== PE 17:0_18:3 ==

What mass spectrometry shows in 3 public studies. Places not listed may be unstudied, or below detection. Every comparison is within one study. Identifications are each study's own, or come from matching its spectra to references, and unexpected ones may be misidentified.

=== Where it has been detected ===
  skeletal muscle (Danio rerio)	1 study
  MCF-7 cells (Homo sapiens)	1 study
  adipose tissue (Mus musculus)	1 study